## PF3D7_0503200 – ATPase AAA-type core domain-containing protein in Plasmodium falciparum

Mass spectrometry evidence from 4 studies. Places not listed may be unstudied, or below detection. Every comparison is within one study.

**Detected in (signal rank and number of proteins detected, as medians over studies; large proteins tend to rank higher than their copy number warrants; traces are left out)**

- gametocytes  no. 1200 of 4300 (1 study)
- asexual blood stage (Plasmodium falciparum with Homo sapiens)  no. 2000 of 5900 (1 study)
- cultured cells  no. 1800 of 3800 (2 studies, 1600 to 2100)
- stage V gametocytes  no. 1500 of 2300 (1 study)

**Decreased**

- DPL deletion vs wild type, day 6, in Plasmodium falciparum IGP2 gametocytes in cultured human red blood cells: 1.9× (n=4)
- DPL deletion vs wild type, day 9, in Plasmodium falciparum IGP2 gametocytes in cultured human red blood cells: 3.1× (n=4)
- DPL deletion vs wild type, day 12, in Plasmodium falciparum IGP2 gametocytes in cultured human red blood cells: 4.7× (n=4)